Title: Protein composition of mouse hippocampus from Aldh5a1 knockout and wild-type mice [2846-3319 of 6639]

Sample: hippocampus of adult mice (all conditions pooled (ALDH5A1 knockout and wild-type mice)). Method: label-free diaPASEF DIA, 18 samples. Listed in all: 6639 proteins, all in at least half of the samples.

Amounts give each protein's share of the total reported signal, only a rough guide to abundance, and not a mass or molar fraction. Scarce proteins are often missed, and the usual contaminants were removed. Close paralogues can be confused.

gene,accession,amount (ppm),found in
Ate1,Q9Z2A5,47,18/18
C1qa,P98086,47,18/18
Rgs17,Q9QZB0,47,9/18
Nudt19,P11930,47,18/18
C2cd2l,Q80X80,47,18/18
Slc12a9,Q99MR3,47,18/18
Mfsd4a,Q6PDC8,47,18/18
Rbp1,Q00915,47,18/18
Fdps,Q920E5,47,18/18
Arpp19,P56212,47,18/18
Adgra1,Q8C4G9,47,18/18
Rab22a,P35285,47,18/18
Tprkb,Q8QZZ7,47,18/18
Mrpl44,Q9CY73,47,18/18
Oxa1l,Q8BGA9,47,18/18
Mrps16,Q9CPX7,47,18/18
Gng13,Q9JMF3,47,14/18
Nckipsd,Q9ESJ4,47,18/18
Sh3kbp1,Q8R550,47,18/18
Pdxdc1,Q99K01,47,18/18
Rasgrp2,Q9QUG9,47,18/18
Coq6,Q8R1S0,47,18/18
Srek1,Q8BZX4,47,16/18
Samd14,Q8K070,47,18/18
Atp6ap2,Q9CYN9,47,18/18
Mgst1,Q91VS7,47,18/18
Cars1,Q9ER72,47,18/18
Rbfox3,Q8BIF2,47,18/18
Dis3l2,Q8CI75,47,18/18
Igbp1,Q61249,47,18/18
Frmpd3,A0A140LIW3,47,18/18
Rab24,P35290,47,18/18
Lsm14b,Q8CGC4,47,18/18
Pdk1,Q8BFP9,47,18/18
Scyl2,Q8CFE4,47,18/18
Ajm1,A2AJA9,47,18/18
Tax1bp3,Q9DBG9,47,16/18
Akap7,Q7TN79,47,18/18
Vps28,Q9D1C8,47,18/18
Ist1,Q9CX00,47,18/18
Inpp5a,Q7TNC9,47,18/18
Celf5,D3Z4T1,47,18/18
Elp3,Q9CZX0,47,18/18
Mcrip1,Q3UGS4,47,18/18
Nectin3,Q9JLB9,47,18/18
Dtymk,P97930,47,18/18
Sez6l,Q6P1D5,47,18/18
Naa25,Q8BWZ3,47,18/18
Ago1,Q8CJG1,47,18/18
Swi5,Q8K3D3,47,18/18
Golm2,Q6P2L7,47,18/18
C1ql3,Q9ESN4,46,18/18
Mrpl45,Q9D0Q7,46,18/18
Gar1,Q9CY66,46,18/18
Lsm4,Q9QXA5,46,18/18
Rps15,P62843,46,18/18
Myl9,Q9CQ19,46,18/18
Eif4enif1,Q9EST3,46,16/18
Gria3,Q9Z2W9,46,18/18
Rimbp2,Q80U40,46,18/18
Eif4g2,G3XA17,46,18/18
Ophn1,Q99J31,46,18/18
Lgmn,O89017,46,18/18
Ube2e2,Q91W82,46,18/18
Ctnna1,P26231,46,18/18
Glg1,Q61543,46,18/18
Rps6kb1,Q8BSK8,46,18/18
G6pdx,Q00612,46,18/18
Dmap1,Q9JI44,46,16/18
Trappc5,Q9CQA1,46,18/18
Pcnp,Q6P8I4,46,18/18
Lnpep,Q8C129,46,18/18
Chrm1,P12657,46,18/18
Pomgnt2,Q8BW41,46,18/18
Tango2,P54797,46,18/18
Gtf2i,Q3UHU8,46,18/18
Smpdl3a,P70158,46,16/18
Elp1,Q7TT37,46,18/18
Pam,P97467,46,18/18
Trappc6b,Q9D289,46,18/18
Hip1r,Q9JKY5,46,18/18
Isca1,Q9D924,46,18/18
Sf3b5,Q923D4,46,18/18
Rnf126,Q91YL2,46,18/18
Gtpbp1,O08582,46,18/18
Cfap418,Q3UJP5,46,18/18
Ric8a,Q3TIR3,46,18/18
Mical3,Q8CJ19,46,18/18
Armc8,G3X920,46,18/18
Vhl,P40338,46,17/18
Lin7b,O88951,46,18/18
Ipo9,Q91YE6,46,18/18
Sh3bgrl2,Q8BG73,45,18/18
Uggt1,Q6P5E4,45,18/18
Ankrd13d,Q6PD24,45,18/18
Tmem178b,M0QWJ9,45,18/18
Slk,O54988,45,18/18
Hexa,P29416,45,18/18
Magee1,Q6PCZ4,45,18/18
Nit1,Q8VDK1,45,18/18
Sel1l,Q9Z2G6,45,18/18
Slc25a27,Q9D6D0,45,18/18
Tnpo2,Q99LG2,45,18/18
Comt,O88587,45,18/18
Commd5,A0A0R4J0U7,45,18/18
Dctn5,Q9QZB9,45,18/18
Ccdc6,D3YZP9,45,18/18
Tbrg4,Q91YM4,45,18/18
Cacna1a,P97445,45,18/18
Mrpl11,Q9CQF0,45,18/18
Tfam,P40630,45,18/18
Parp1,P11103,45,18/18
Ccar2,Q8VDP4,45,18/18
Eri3,Q8C460,45,18/18
Nt5c2,Q3V1L4,45,18/18
Gpcpd1,Q8C0L9,45,18/18
Cpne2,P59108,45,18/18
Mon1a,Q6PDG8,45,18/18
Lactb2,Q99KR3,45,18/18
Naa10,Q9QY36,45,18/18
Nptx2,O70340,45,18/18
Sephs1,Q8BH69,45,18/18
Aacs,Q9D2R0,45,18/18
Pde1b,Q01065,45,18/18
Mia3,Q8BI84,45,18/18
Tial1,D3Z3Y4,45,18/18
Porcn,Q9JJJ7,45,18/18
Nudt9,Q8BVU5,45,18/18
Fbxo22,Q78JE5,45,18/18
Kcna1,P16388,45,18/18
Atxn2,O70305,45,18/18
Ermp1,Q3UVK0,45,18/18
Raph1,F2Z3U3,45,18/18
Cmbl,Q8R1G2,45,18/18
Rab31,Q921E2,45,18/18
Eif2b4,Q61749,45,18/18
Adcy6,Q01341,45,18/18
Nbdy,A0A0N4SUI7,45,18/18
Ublcp1,Q8BGR9,45,18/18
Sorcs2,Q9EPR5,45,18/18
Acbd5,Q5XG73,45,18/18
Hip1,Q8VD75,45,18/18
Nadk2,Q8C5H8,45,18/18
Pcbd1,P61458,45,18/18
Ylpm1,D3YWX2,45,18/18
Sema4a,Q62178,45,18/18
Mrtfb,P59759,45,18/18
Esyt2,Q3TZZ7,45,18/18
Dcps,Q9DAR7,45,18/18
Rmdn3,Q3UJU9,44,18/18
Rraga,Q80X95,44,18/18
Lynx1,P0DP60,44,17/18
Xrn2,Q9DBR1,44,18/18
Clic6,Q8BHB9,44,18/18
Mtres1,Q9CQF4,44,18/18
Zbtb7a,O88939,44,14/18
Mpp3,Q6XE40,44,18/18
Tapt1,Q4VBD2,44,18/18
Rap1gap2,Q5SVL6,44,18/18
Svip,Q3UZP4,44,18/18
Jpt2,Q6PGH2,44,18/18
Man2c1,Q91W89,44,18/18
Washc2,Q6PGL7,44,18/18
Vac14,Q80WQ2,44,18/18
Pip4p2,Q9CZX7,44,18/18
Pacs2,Q3V3Q7,44,18/18
Mrpl4,Q9DCU6,44,18/18
Surf4,Q64310,44,18/18
Ralgapa1,A0A1W2P832,44,18/18
Sra1,Q80VJ2,44,18/18
Tmem121b,Q99MX7,44,18/18
Mlf2,Q99KX1,44,18/18
Tmem163,Q8C996,44,18/18
Heatr5b,Q8C547,44,18/18
Btf3,Q64152,44,18/18
Taok1,Q5F2E8,44,18/18
Celf1,P28659,44,18/18
Psme2,P97372,44,18/18
Bag2,Q91YN9,44,18/18
Nf1,Q04690,44,18/18
Cpeb2,E9Q5X2,44,17/18
Ankh,Q9JHZ2,44,18/18
Pcdhgc5,Q91XW9,44,18/18
Osbpl6,F8WIZ7,44,18/18
Plch2,F7C3A0,44,18/18
Dnajb6,O54946,44,18/18
Nagk,Q9QZ08,44,18/18
Gcat,O88986,44,18/18
Mvb12b,Q6KAU4,44,18/18
Magt1,Q9CQY5,44,18/18
Drg1,P32233,44,18/18
F6ZGI7,F6ZGI7,44,18/18
Akt1,P31750,44,18/18
L2hgdh,Q91YP0,44,18/18
Eif2s2,Q99L45,44,18/18
Ctbp2,P56546,44,18/18
Srp19,G5E8T3,44,18/18
Trmt112,Q9DCG9,44,18/18
Pex11b,Q9Z210,44,18/18
Lman1,Q9D0F3,44,18/18
Lypla1,P97823,43,18/18
Cntfr,O88507,43,18/18
Cdc42ep4,Q9JM96,43,18/18
Fxn,O35943,43,18/18
Slc14a1,Q8VHL0,43,18/18
Eif2a,Q8BJW6,43,18/18
Rdh11,Q9QYF1,43,18/18
Fhl2,O70433,43,18/18
Nop58,Q6DFW4,43,18/18
Gm21992,F7BGR7,43,18/18
Abcd2,Q61285,43,18/18
Slmap,Q3URD3,43,18/18
Plcd1,Q8R3B1,43,18/18
Tecpr2,Q3UH45,43,18/18
Ndufaf2,Q59J78,43,18/18
Grm1,P97772,43,18/18
Ppp2r2c,Q8BG02,43,18/18
Psmd14,O35593,43,18/18
Ppp1r1b,Q60829,43,18/18
Carm1,Q9WVG6,43,18/18
Fam177a1,Q8BR63,43,18/18
Nt5c3a,Q9D020,43,18/18
Rhof,Q8BYP3,43,18/18
Tubgcp4,Q9D4F8,43,18/18
Ankrd34a,B2RW11,43,18/18
Mmgt1,Q8K273,43,18/18
Sf3b6,P59708,43,18/18
Snx15,Q91WE1,43,18/18
Evi5l,H3BKQ3,43,18/18
Arl15,Q8BGR6,43,17/18
Cab39l,Q9DB16,43,18/18
Cep170,Q6A065,43,18/18
Gmds,Q8K0C9,43,18/18
Fads1,Q920L1,43,18/18
Flna,Q8BTM8,43,18/18
Castor2,Q8CAB8,43,18/18
Zpr1,Q62384,43,18/18
RtcA,Q9D7H3,43,18/18
Fryl,F8VQ05,43,18/18
Btbd17,Q9DB72,43,18/18
Rasa3,Q60790,43,18/18
Rabgef1,Q9JM13,43,18/18
Sdcbp,O08992,43,18/18
Smarcc1,P97496,43,18/18
Iscu,Q9D7P6,43,18/18
Klhl22,Q99JN2,43,18/18
Gosr1,O88630,43,18/18
Comtd1,Q8BIG7,43,18/18
Rnps1,Q99M28,43,18/18
Cald1,E9QA16,43,18/18
Spred1,Q924S8,43,18/18
Khdrbs2,Q9WU01,42,18/18
Bcr,Q6PAJ1,42,18/18
Thnsl1,Q8BH55,42,18/18
Dagla,Q6WQJ1,42,18/18
Dip2a,D3Z7D3,42,18/18
Cpm,Q80V42,42,18/18
Neto1,Q8R4I7,42,18/18
Pik3r4,Q8VD65,42,18/18
Mtnd4,P03911,42,18/18
Ndufaf7,Q9CWG8,42,18/18
Borcs7,Q9CRC6,42,18/18
Mtfr1l,Q9CWE0,42,18/18
Lemd3,Q9WU40,42,18/18
Pde4b,Q8VBU5,42,18/18
Nisch,Q80TM9,42,18/18
Brox,Q8K2Q7,42,18/18
Mix23,Q8R3Q6,42,18/18
Agpat5,Q9D1E8,42,18/18
Rnf214,Q8BFU3,42,18/18
Ubap1,Q8BH48,42,17/18
Cd34,Q64314,42,18/18
Snapin,Q9Z266,42,18/18
Cul1,Q9WTX6,42,18/18
Gltp,Q9JL62,42,18/18
Abcb7,Q61102,42,18/18
Vbp1,P61759,42,18/18
Prmt5,A0A0R4J049,42,18/18
Commd2,Q8BXC6,42,18/18
Top1,Q04750,42,18/18
Bcas3,Q8CCN5,42,18/18
Ago2,Q8CJG0,42,18/18
Cnbp,P53996,42,18/18
Htra2,Q9JIY5,42,18/18
Snap23,O09044,42,18/18
Pnma8b,G3X9N3,42,18/18
Eif2b5,Q8CHW4,42,18/18
Hax1,O35387,42,18/18
Gga1,Q8R0H9,42,18/18
Wars2,Q9CYK1,42,18/18
Skt,A2AQ25,42,18/18
Lrfn3,Q8BLY3,42,18/18
Gatad2b,Q8VHR5,42,18/18
Crat,P47934,42,18/18
Gipc1,Q9Z0G0,42,18/18
Isoc2a,P85094,42,18/18
Cd2bp2,Q9CWK3,42,18/18
Taok3,Q8BYC6,42,18/18
Wdr20,Q3UWE6,42,18/18
Q9CYS6,Q9CYS6,41,18/18
Nup98,A0A1B0GSX7,41,18/18
Sntb2,Q61235,41,18/18
Spry2,Q9QXV8,41,18/18
Ppp1r16a,Q923M0,41,18/18
Cstf2,Q8BIQ5,41,18/18
Prkag2,Q91WG5,41,18/18
Abraxas2,Q3TCJ1,41,18/18
Vps8,Q0P5W1,41,18/18
Uba5,Q8VE47,41,18/18
Rcn1,Q05186,41,18/18
Pelp1,Q9DBD5,41,18/18
Tbc1d13,Q8R3D1,41,18/18
Pacsin2,Q9WVE8,41,18/18
Cdk14,O35495,41,18/18
Prkaca,P05132,41,18/18
Sirt5,Q8K2C6,41,18/18
Coro2b,Q8BH44,41,18/18
Prpf8,Q99PV0,41,18/18
Elmod1,Q3V1U8,41,18/18
Kifap3,P70188,41,18/18
Scrn2,Q8VCA8,41,18/18
Pgs1,Q8BHF7,41,18/18
Pnpla8,Q8K1N1,41,18/18
Slc22a17,A0A2I3BQG7,41,18/18
Sec23b,Q9D662,41,18/18
Eefsec,Q9JHW4,41,18/18
Grid1,Q61627,41,18/18
Ndufaf5,A2APY7,41,18/18
Brix1,Q9DCA5,41,13/18
Cpt2,P52825,41,18/18
Ccz1,Q8C1Y8,41,18/18
Ankfy1,Q810B6,41,18/18
Iqgap2,Q3UQ44,41,18/18
Iqgap1,Q9JKF1,41,18/18
Pitpnb,P53811,41,18/18
Islr2,Q5RKR3,41,18/18
Mrpl3,Q99N95,41,18/18
Mertk,Q60805,41,18/18
Stx16,Q8BVI5,41,18/18
Mrps5,Q99N87,41,18/18
Trappc9,Q3U0M1,41,18/18
Adsl,P54822,41,18/18
Acap2,A0A338P6P6,41,18/18
Q5EBG8,Q5EBG8,41,18/18
Arfip2,Q8K221,41,18/18
Uap1,Q91YN5,41,18/18
Atp13a1,Q9EPE9,41,18/18
Tesc,Q9JKL5,41,18/18
Pcdh7,E9Q2S0,41,18/18
Glyr1,D3YYT1,41,18/18
Sco2,Q8VCL2,41,18/18
Ace,P09470,41,18/18
Coq10a,A0A1W2P7G5,41,17/18
Anapc4,Q91W96,41,17/18
Mtx3,D3YTP3,41,18/18
Lcp1,Q61233,41,18/18
Elp5,Q99L85,41,18/18
Hap1,O35668,40,18/18
Cdk16,Q04735,40,18/18
Rgs10,Q9CQE5,40,18/18
Pym1,Q8CHP5,40,18/18
Fntb,D3YWJ4,40,18/18
Epha5,Q60629,40,18/18
Cdc42se2,Q8BGH7,40,18/18
Ptpn1,P35821,40,18/18
Nck1,Q99M51,40,18/18
Dock10,Q8BZN6,40,18/18
Tpbg,Q9Z0L0,40,18/18
Naa30,Q8CES0,40,18/18
Chkb,O55229,40,18/18
Fdx2,Q9CPW2,40,18/18
Spryd7,Q3TFQ1,40,18/18
Fgf12,P61329,40,18/18
Nudt5,Q9JKX6,40,18/18
Hycc2,Q8C729,40,18/18
Tmod3,Q9JHJ0,40,18/18
Abcg2,Q7TMS5,40,18/18
Vps35l,Q8BWQ6,40,18/18
Rab12,P35283,40,18/18
Pi4k2a,Q2TBE6,40,18/18
Abcb1a,P21447,40,18/18
Eef1e1,Q9D1M4,40,18/18
Vps36,Q91XD6,40,18/18
Slc39a12,Q5FWH7,40,18/18
Nwd2,Q6P5U7,40,18/18
Stx17,Q9D0I4,40,18/18
Pik3r2,O08908,40,18/18
Dennd10,Q9D8N2,40,18/18
Mrps2,Q924T2,40,18/18
Trappc4,Q9ES56,40,18/18
Vps53,Q8CCB4,40,18/18
Ttc39b,Q8BYY4,40,18/18
Pam16,Q9CQV1,40,18/18
Bzw2,Q91VK1,40,18/18
Pick1,Q62083,40,18/18
Scaf4,Q7TSH6,40,18/18
Ogfr,Q99PG2,40,18/18
Sphk2,Q9JIA7,40,18/18
Hspa13,Q8BM72,40,18/18
Lyplal1,Q3UFF7,40,18/18
Fez1,Q8K0X8,40,18/18
Babam1,Q3UI43,40,18/18
Lamp5,Q9D387,40,18/18
Ssr3,Q9DCF9,40,18/18
Fam107b,Q3TGF2,40,17/18
Agrn,M0QWP1,40,18/18
Hdac5,B7ZDF5,40,18/18
Sbf2,E9PXF8,40,18/18
Tcp11l1,Q8BTG3,40,18/18
Nup155,Q99P88,40,18/18
Nhlrc3,Q8CCH2,40,18/18
Mturn,Q8CGA4,40,18/18
Mpped2,Q9CZJ0,40,18/18
Fam3c,Q91VU0,40,18/18
Dtx3,Q80V91,40,18/18
Vps16,G3X8X7,40,18/18
Slc44a2,Q8BY89,40,18/18
Exoc6b,A6H5Z3,40,18/18
Lrrtm1,Q8K377,40,18/18
Krt18,P05784,39,17/18
Commd10,Q8JZY2,39,18/18
Lars2,Q8VDC0,39,18/18
Exoc8,Q6PGF7,39,18/18
Ccar1,Q8CH18,39,18/18
Celf3,Q8CIN6,39,18/18
Fhit,O89106,39,18/18
Rbbp5,Q8BX09,39,18/18
Hspa14,Q99M31,39,18/18
Nup93,Q8BJ71,39,18/18
Ktn1,A0A087WNW3,39,18/18
Naaa,Q9D7V9,39,18/18
Rab33a,P97950,39,18/18
Larp6,Q8BN59,39,18/18
Trp53i11,Q4QQM4,39,18/18
Bpnt2,Q80V26,39,18/18
Wdr44,Q6NVE8,39,18/18
Fam117b,Q3U3E2,39,17/18
Smug1,Q6P5C5,39,16/18
Tcea1,P10711,39,18/18
Zfand1,Q8BFR6,39,18/18
Fhip2a,Q8CDM8,39,18/18
Pkig,B7ZC21,39,18/18
Usp47,Q8BY87,39,18/18
Lrfn4,Q80XU8,39,18/18
Myo1c,Q9WTI7,39,18/18
Tfrc,Q62351,39,18/18
Fgf1,P61148,39,18/18
Tmem201,A2A8U2,39,18/18
Pakap,F7AA26,39,18/18
Pdpr,Q7TSQ8,39,18/18
Stk32c,Q8QZV4,39,18/18
Kcna4,Q61423,39,18/18
Ufsp2,Q99K23,39,18/18
Dpp8,Q80YA7,39,18/18
Ccdc93,Q7TQK5,39,18/18
Msmo1,Q9CRA4,39,18/18
Ubtf,P25976,39,18/18
Czib,Q8BHG2,39,18/18
Vps37c,Q8R105,39,18/18
Akt1s1,Q9D1F4,39,18/18
Fbxo21,Q8VDH1,39,18/18
Qtrt1,Q9JMA2,39,18/18
Nid2,O88322,39,18/18
Cdh10,P70408,39,18/18
Eif2b3,B1AUN2,39,18/18
Arhgef11,Q68FM7,39,18/18
Sh3pxd2b,A2AAY5,39,18/18
Bltp1,A2AAE1,39,18/18
Q9CYI0,Q9CYI0,39,18/18
Ppm1f,Q8CGA0,39,18/18
Ppp4r4,Q8C0Y0,39,18/18
Snx30,Q8CE50,39,18/18
Luc7l,Q9CYI4,39,18/18
Gigyf1,Q99MR1,39,17/18